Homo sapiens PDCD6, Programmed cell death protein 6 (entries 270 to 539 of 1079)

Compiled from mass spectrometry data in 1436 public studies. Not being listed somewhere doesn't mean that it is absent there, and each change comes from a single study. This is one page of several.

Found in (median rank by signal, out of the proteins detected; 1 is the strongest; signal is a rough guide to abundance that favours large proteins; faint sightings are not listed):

- adipose-derived stem cells; no. 870 of 3100 (1 study)
- monocyte-derived macrophages; no. 1200 of 5700 (7 studies, 470 to 1600)
- EBC-1 cells; no. 1100 of 5000 (2 studies, 840 to 1400)
- MelJuSo cells; no. 1100 of 5000 (2 studies, 920 to 1300)
- DKFZ-BT66 cells; no. 1200 of 5700 (1 study)
- frontal cortex; no. 960 of 3700 (5 studies, 360 to 1200)
- PL45 cells; no. 790 of 2500 (1 study)
- epidermal keratinocytes; no. 800 of 2600 (2 studies, 640 to 970)
- MKN45 cells; no. 790 of 2400 (1 study)
- olfactory neuroepithelial cells; no. 860 of 2900 (1 study)
- iris; no. 840 of 2800 (1 study)
- infected red blood cells (Plasmodium falciparum with Homo sapiens); no. 700 of 1900 (1 study)
- duodenum; no. 620 of 1500 (1 study)
- HPAC cells; no. 790 of 2400 (3 studies, 660 to 2000)
- lung adenocarcinoma cells; no. 1400 of 7100 (2 studies, 410 to 2300)
- A-498 cells; no. 1200 of 5300 (2 studies, 930 to 1400)
- blood plasma; no. 460 of 800 (2 studies, 89 to 830)
- HEK293 cells; no. 1300 of 6000 (47 studies, middle half 900 to 1600)
- neutrophils; no. 890 of 3000 (4 studies, 690 to 940)
- platelets; no. 970 of 3500 (5 studies, 110 to 2400)
- blood neutrophils; no. 1000 of 3800 (9 studies, middle half 760 to 1300)
- dermis; no. 820 of 2500 (2 studies, 300 to 1300)
- DAOY cells; no. 1300 of 5900 (2 studies, 940 to 1600)
- THP-1 cells; no. 1100 of 4600 (18 studies, middle half 910 to 1700)
- tonsil; no. 980 of 3600 (2 studies, 670 to 1300)
- colorectal tumor; no. 1000 of 4000 (5 studies, 980 to 1400)
- OVCAR-8 cells; no. 1300 of 6000 (3 studies, 880 to 3500)
- temporal lobe; no. 1000 of 3800 (1 study)
- bone marrow mesenchymal stromal cells; no. 1200 of 4800 (2 studies, 1100 to 1200)
- aortic endothelial cells; no. 1300 of 6100 (2 studies, 830 to 1800)
- breast tumor; no. 1000 of 3700 (8 studies, middle half 550 to 1100)
- SeAx cells; no. 980 of 3500 (1 study)
- A549-hACE2 cells (Homo sapiens with Severe acute respiratory syndrome coronavirus 2); no. 1400 of 6700 (1 study)
- SUP-T1 cells; no. 860 of 2700 (2 studies, 630 to 1100)
- red blood cells; no. 440 of 690 (2 studies, 320 to 560)
- pericytes (Homo sapiens with Human immunodeficiency virus 1 with Severe acute respiratory syndrome coronavirus 2); no. 1300 of 6500 (1 study)
- memory T cells; no. 1200 of 5500 (1 study)
- A549-hACE2 cells; no. 1400 of 6700 (1 study)
- ABC-1 cells; no. 970 of 3300 (1 study)
- HepaRG cells; no. 790 of 2200 (3 studies, 780 to 830)
- subcutaneous adipose tissue; no. 1100 of 3900 (3 studies, 1000 to 1100)
- amnion; no. 770 of 2100 (1 study)
- bronchial epithelial cells (Homo sapiens with Severe acute respiratory syndrome coronavirus 2); no. 1200 of 5400 (1 study)
- MDA-MB-468 cells; no. 1300 of 5600 (5 studies, 750 to 1800)
- iPSC-derived microglia; no. 1200 of 4800 (4 studies, 950 to 2000)
- pancreatic stellate cells; no. 1100 of 4200 (1 study)
- TT cells; no. 1500 of 8100 (1 study)
- seminal vesicle; no. 720 of 1800 (1 study)
- dermal fibroblasts; no. 1300 of 5700 (8 studies, middle half 870 to 1800)
- pericytes (Homo sapiens with Severe acute respiratory syndrome coronavirus 2); no. 1400 of 6500 (1 study)
- lung tumor; no. 1200 of 4700 (5 studies, 540 to 1400)
- MEL202 R625G-DEG cells; no. 1500 of 7900 (1 study)
- bone marrow leukemic blasts; no. 790 of 2200 (1 study)
- neural stem cells; no. 1600 of 8400 (2 studies, 1300 to 1800)
- MM.1S cells; no. 1300 of 5600 (8 studies, middle half 990 to 2200)
- BxPC-3 cells; no. 990 of 3300 (3 studies, 870 to 1000)
- lung alveoli; no. 700 of 1700 (1 study)
- cortical neurons; no. 790 of 2200 (1 study)
- Purkinje cells; no. 1000 of 3400 (1 study)
- aortic valve; no. 1100 of 3800 (1 study)
- SK-MEL-239 cells; no. 1200 of 4700 (1 study)
- LUHMES cells; no. 1200 of 4700 (2 studies)
- SUIT-2 cells; no. 820 of 2300 (2 studies, 740 to 900)
- LOUCY cells; no. 1000 of 3600 (1 study)
- induced neurons; no. 1400 of 6400 (5 studies, 990 to 1700)
- pancreatic duct-like organoids; no. 1200 of 5200 (2 studies, 780 to 1700)
- mature scar; no. 650 of 1400 (1 study)
- glioblastoma primary cells; no. 970 of 3200 (1 study)
- MOLM-13 cells; no. 1300 of 5800 (3 studies, 380 to 1800)
- RT-112 cells; no. 880 of 2600 (2 studies, 360 to 1400)
- DLD-1 cells; no. 1100 of 4200 (8 studies, middle half 1100 to 1200)
- brain microvascular endothelial cells; no. 1200 of 4900 (5 studies, 1000 to 2300)
- ALL-SIL cells; no. 1000 of 3300 (1 study)
- ReN-derived astrocytes; no. 840 of 2300 (1 study)
- H460 cells; no. 1200 of 4800 (2 studies, 880 to 1500)
- saliva; no. 540 of 960 (2 studies, 400 to 680)
- PLB-985 cells; no. 1300 of 5900 (1 study)
- gastric cancer cell lines; no. 1500 of 7500 (1 study)
- OV81.2 cells; no. 1500 of 7200 (1 study)
- A549 cells (Homo sapiens with Influenza B virus); no. 1300 of 5300 (1 study)
- SH-SY5Y cells; no. 1500 of 7100 (16 studies, middle half 980 to 2000)
- Huh7 cells; no. 1500 of 7000 (12 studies, middle half 1300 to 2000)
- circulating osteoprogenitor cells; no. 930 of 2900 (1 study)
- triple-negative breast cancer cells; no. 830 of 2300 (1 study)
- AC16 cells; no. 1400 of 6500 (2 studies)
- LNCaP-abl cells; no. 760 of 1900 (1 study)
- choroid plexus organoids; no. 1400 of 6300 (1 study)
- AML blasts; no. 1300 of 5800 (2 studies, 990 to 1700)
- colon cancer cells; no. 1400 of 6100 (1 study)
- HBEC3-KT cells; no. 1200 of 4600 (1 study)
- SKM-1 cells; no. 1400 of 6000 (1 study)
- bronchial epithelial cells (Homo sapiens with Severe acute respiratory syndrome-related coronavirus); no. 1300 of 5400 (1 study)
- ChiPS4 cells; no. 1100 of 3900 (1 study)
- EOL-1 cells; no. 1400 of 5900 (1 study)
- umbilical cord blood; no. 830 of 2200 (1 study)
- meningioma; no. 710 of 1600 (2 studies, 690 to 730)
- A549-ACE2 cells (Homo sapiens with Severe acute respiratory syndrome coronavirus 2); no. 1300 of 5400 (2 studies, 740 to 1900)
- H1792 cells; no. 960 of 2900 (1 study)
- NT2 cells; no. 1400 of 6100 (2 studies, 1300 to 1500)
- aortic smooth muscle cells; no. 1300 of 5300 (1 study)
- OE33 cells; no. 1200 of 4600 (2 studies, 900 to 1500)
- urine; no. 750 of 1700 (6 studies, 290 to 1000)
- pancreatic tumor; no. 1300 of 5100 (4 studies, 780 to 2200)
- skin-derived mast cells; no. 1100 of 4100 (1 study)
- cortical organoids; no. 1300 of 4800 (5 studies, 690 to 1600)
- HUVEC; no. 1500 of 6500 (5 studies, 890 to 1700)
- CD8+ T cells; no. 880 of 2400 (4 studies, 800 to 1400)
- Merkel cell carcinoma xenograft tumor (Homo sapiens with Mus musculus); no. 1900 of 11000 (1 study)
- iPSC-derived cardiomyocytes; no. 1400 of 6100 (6 studies, 800 to 2200)
- keratinocytes; no. 1200 of 4100 (6 studies, 400 to 1700)
- HMC3 cells; no. 1600 of 8100 (2 studies, 1300 to 2000)
- BE(2)-C cells; no. 1300 of 5400 (2 studies, 1300 to 1400)
- colon; no. 1200 of 4300 (8 studies, middle half 990 to 1300)
- macrophages; no. 1100 of 3600 (2 studies, 1000 to 1200)
- dentate gyrus; no. 1300 of 4900 (1 study)
- ME-1 cells; no. 1400 of 5800 (1 study)
- liver microtissues; no. 660 of 1300 (1 study)
- meninges; no. 960 of 2800 (2 studies, 510 to 1400)
- mural thrombus; no. 760 of 1700 (1 study)
- carotid artery; no. 850 of 2200 (1 study)
- THP-1 macrophages; no. 1300 of 4800 (9 studies, middle half 860 to 1500)
- left ventricle myocardium; no. 960 of 2700 (2 studies, 680 to 1200)
- colorectal adenoma; no. 1300 of 5200 (2 studies, 1300 to 1400)
- coronary artery smooth muscle cells; no. 1100 of 3600 (2 studies, 1000 to 1200)
- brown adipocytes; no. 1000 of 3100 (1 study)
- NB1 cells; no. 1700 of 8300 (2 studies, 1000 to 2300)
- A549-ACE2 cells; no. 1400 of 5400 (2 studies, 780 to 1900)
- hippocampal graft (Homo sapiens with Mus musculus); no. 1600 of 7600 (1 study)
- retina; no. 1200 of 4100 (2 studies, 990 to 1400)
- KARPAS-45 cells; no. 1100 of 3400 (1 study)
- white matter; no. 940 of 2600 (5 studies, 400 to 1600)
- pancreatic β-like cell spheroids; no. 900 of 2400 (1 study)
- PEER cells; no. 1100 of 3400 (1 study)
- outer annulus fibrosus; no. 720 of 1500 (1 study)
- QH cells; no. 1100 of 3500 (1 study)
- MO3.13 cells; no. 830 of 2000 (3 studies, 660 to 840)
- HAP1 cells; no. 1600 of 7000 (11 studies, middle half 1400 to 1800)
- low-density neutrophils; no. 1100 of 3200 (1 study)
- gingival crevicular fluid (Homo sapiens with microbial community); no. 930 of 2500 (1 study)
- RPMI-8226 cells; no. 1500 of 6200 (2 studies, 790 to 2100)
- limbal epithelial stem cells; no. 1200 of 4100 (1 study)
- DKFZ-BT40 cells; no. 1400 of 5600 (1 study)
- naive B cells; no. 1100 of 3300 (2 studies)
- CD8+ T cell clones; no. 1000 of 2800 (1 study)
- urinary bladder; no. 1300 of 4600 (1 study)
- RPTEC/TERT1 cells; no. 1100 of 3300 (2 studies)
- proximal tubular epithelial cells; no. 1500 of 6400 (1 study)
- primary hepatocytes; no. 1300 of 4900 (3 studies, 1100 to 1700)
- HCT116 cells; no. 1400 of 5100 (32 studies, middle half 1000 to 1600)
- gastric tumor tissue immune cells; no. 770 of 1600 (1 study)
- N/TERT keratinocytes; no. 1300 of 4700 (1 study)
- astrocytes (Homo sapiens with Human immunodeficiency virus 1 with Severe acute respiratory syndrome coronavirus 2); no. 1400 of 5600 (1 study)
- MCF10A cells; no. 1300 of 4500 (10 studies, middle half 980 to 1300)
- Capan-2 cells; no. 940 of 2400 (3 studies, 720 to 950)
- breast; no. 980 of 2600 (5 studies, 370 to 3000)
- H226 cells; no. 1100 of 3100 (1 study)
- myoblasts; no. 990 of 2700 (2 studies, 710 to 1300)
- PSN1 cells; no. 1800 of 8900 (1 study)
- low-grade serous ovarian carcinoma cell lines; no. 1400 of 5500 (1 study)
- diffuse intrinsic pontine glioma cells; no. 970 of 2600 (1 study)
- tear fluid; no. 1000 of 3000 (5 studies, 780 to 1300)
- LS1034 cells; no. 1700 of 7900 (1 study)
- saliva (microbial community with Homo sapiens); no. 640 of 1100 (1 study)
- TEX cells; no. 1600 of 6800 (1 study)
- EA.hy926 cells; no. 1700 of 7900 (2 studies, 1300 to 2100)
- iPSC-derived neurons; no. 1600 of 6800 (4 studies, 1000 to 3100)
- myospheres; no. 950 of 2500 (1 study)
- lentoid bodies; no. 1800 of 8700 (1 study)
- 786-O cells; no. 830 of 1900 (2 studies, 730 to 940)
- KGN cells; no. 1200 of 4100 (3 studies, 900 to 1600)
- synovial fibroblasts; no. 1200 of 4100 (2 studies, 1000 to 1400)
- C1R cells; no. 910 of 2200 (1 study)
- HepG2 cells; no. 1500 of 6000 (20 studies, middle half 950 to 1700)
- podocytes; no. 950 of 2400 (1 study)
- NBL-S cells; no. 1200 of 3900 (1 study)
- NIH:OVCAR-3 cells; no. 1400 of 4900 (1 study)
- CuFi-5 cells; no. 1200 of 3700 (1 study)
- menstrual blood-derived mesenchymal stem cells; no. 690 of 1300 (1 study)
- 293T cells (Homo sapiens with Severe acute respiratory syndrome coronavirus 2); no. 1700 of 7600 (1 study)
- neuroblastoma cells; no. 1200 of 3800 (1 study)
- LN-18 cells; no. 920 of 2300 (1 study)
- kidney tubular epithelial cells; no. 1900 of 9200 (1 study)
- inner annulus fibrosus; no. 610 of 970 (1 study)
- cerebral organoids; no. 1400 of 5400 (9 studies, middle half 1200 to 1500)
- HEK293T cells; no. 1400 of 5500 (41 studies, middle half 1000 to 2400)
- high-grade glioma; no. 1200 of 3500 (2 studies, 800 to 1500)
- astrocytes (Homo sapiens with Severe acute respiratory syndrome coronavirus 2); no. 1500 of 5600 (1 study)
- esophagus; no. 1100 of 3400 (5 studies, 500 to 1400)
- BJ-5ta cells; no. 1600 of 6400 (1 study)
- Ewing sarcoma xenograft tumors (Homo sapiens with Mus musculus); no. 1500 of 5600 (1 study)
- medulla oblongata; no. 1100 of 2900 (1 study)
- JeKo-1 cells; no. 1500 of 5500 (1 study)
- SW48 cells; no. 1100 of 3400 (1 study)
- MKN cells; no. 930 of 2200 (1 study)
- VM-Cub-1 cells; no. 970 of 2400 (1 study)
- acute myeloid leukemia cells; no. 1300 of 4300 (1 study)
- UM-UC-3 cells; no. 1300 of 4100 (2 studies, 1000 to 1500)
- induced regulatory T cells; no. 1200 of 3500 (1 study)
- stem cell-derived cerebral organoids; no. 1500 of 5600 (1 study)
- colon submucosa/wall; no. 1100 of 3000 (1 study)
- bone marrow mesenchymal progenitor cells; no. 1200 of 3500 (1 study)
- RPE1 cells; no. 1400 of 4600 (3 studies, 1100 to 2300)
- ML-2 cells; no. 1500 of 5800 (1 study)
- skin; no. 1200 of 3400 (11 studies, middle half 860 to 1400)
- pericytes; no. 1600 of 6500 (1 study)
- pancreatic islets; no. 1400 of 4700 (3 studies, 1100 to 1400)
- SCC61 cells; no. 1200 of 3300 (1 study)
- SK-N-BE(2) cells; no. 1600 of 6600 (2 studies, 860 to 2400)
- induced pluripotent stem cells; no. 1700 of 7000 (18 studies, middle half 1200 to 2100)
- iPSC-derived podocytes; no. 1200 of 3400 (1 study)
- Caco-2 cells (Homo sapiens with Severe acute respiratory syndrome coronavirus 2); no. 1400 of 5100 (4 studies, 1100 to 3100)
- PL-21 cells; no. 1500 of 5700 (1 study)
- adrenal medulla; no. 990 of 2400 (1 study)
- P12-ICHIKAWA cells; no. 1200 of 3300 (1 study)
- lymphoma cell lines; no. 1900 of 9100 (1 study)
- gingiva; no. 770 of 1400 (1 study)
- OCI-AML2 cells; no. 1500 of 5200 (2 studies, 1000 to 1900)
- pancreas; no. 1200 of 3600 (6 studies, 1200 to 1300)
- T cells; no. 1200 of 3700 (5 studies, 740 to 2600)
- THP-1 cells (Homo sapiens with Mycobacterium marinum); no. 1100 of 3100 (1 study)
- paraganglioma; no. 1200 of 3500 (1 study)
- prostate tumor xenograft; no. 790 of 1500 (1 study)
- SW1990 cells; no. 1700 of 7000 (1 study)
- Ramos cells; no. 1400 of 4500 (5 studies, 1100 to 1600)
- bronchial epithelial cells; no. 1400 of 4600 (2 studies, 1300 to 1500)
- ARPE-19 cells; no. 1700 of 6600 (2 studies, 890 to 2400)
- kidney; no. 1200 of 3600 (6 studies, 770 to 1700)
- C-28/I2 cells; no. 1300 of 3800 (1 study)
- Patu-T cells; no. 1100 of 2800 (1 study)
- HSB-2 cells; no. 1200 of 3300 (1 study)
- H1975 cells; no. 1100 of 3000 (1 study)
- CD34+ hematopoietic stem/progenitor cells; no. 1700 of 7000 (1 study)
- HPB-ALL cells; no. 1200 of 3200 (1 study)
- KM12C cells; no. 1700 of 6800 (1 study)
- colon mucosa; no. 1300 of 3700 (4 studies, 1000 to 1900)
- CFPAC-1 cells; no. 960 of 2200 (2 studies, 870 to 1100)
- bone marrow mesenchymal stem cells; no. 1300 of 4000 (3 studies, 540 to 2900)
- MOLT-16 cells; no. 1200 of 3400 (1 study)
- cytotrophoblast progenitor cells; no. 1100 of 2900 (1 study)
- placenta; no. 920 of 2000 (2 studies, 520 to 1300)
- hippocampus; no. 1300 of 4100 (3 studies, 570 to 1600)
- HaCaT cells; no. 1200 of 3200 (8 studies, middle half 1000 to 2000)
- cardiac fibroblasts; no. 1300 of 3900 (1 study)
- pancreatic tumor epithelium; no. 1200 of 3200 (1 study)
- dermal lymphatic endothelial cells; no. 1400 of 4600 (1 study)
- UPMM2 cells; no. 1100 of 3000 (1 study)
- iPSC-derived neural stem cells (Homo sapiens with Dengue virus); no. 800 of 1500 (1 study)
- myoblasts (Homo sapiens with Zika virus); no. 1200 of 3300 (1 study)
- placental villi; no. 1200 of 3200 (1 study)
- SCC-25 cells; no. 1200 of 3300 (1 study)
- differentiated neurons; no. 1200 of 3200 (1 study)
- lung microvascular endothelial cells; no. 1400 of 4600 (1 study)
- UT-7 cells; no. 1600 of 5900 (1 study)
- MEG-01 cells; no. 1800 of 7300 (2 studies, 1100 to 2500)
- cardiac organoids; no. 1500 of 5200 (2 studies, 1300 to 1800)
- HL-60 cells; no. 1600 of 5500 (4 studies, 1200 to 2600)
- myocardium; no. 1100 of 2800 (1 study)
- Ewing sarcoma cells; no. 1800 of 7300 (1 study)
- skeletal muscle myotubes; no. 1200 of 3400 (2 studies, 1000 to 1400)
- GP2d cells; no. 1700 of 6200 (1 study)
- myotubes; no. 1100 of 2500 (3 studies, 710 to 1600)
- nasal epithelium ALI culture (Homo sapiens with Severe acute respiratory syndrome coronavirus 2); no. 1400 of 4300 (1 study)
- trophectoderm-like cells; no. 2000 of 8600 (1 study)
- induced hepatocytes; no. 1600 of 5900 (1 study)
- brainstem organoids; no. 1200 of 3000 (1 study)
- lens; no. 670 of 980 (1 study)
- monocytes (Homo sapiens with Zika virus); no. 1100 of 2800 (1 study)
- mature monocyte-derived dendritic cells; no. 1300 of 3800 (1 study)
- nasal epithelium ALI culture; no. 1400 of 4300 (1 study)
- iPSC-derived myoblasts; no. 1600 of 5700 (1 study)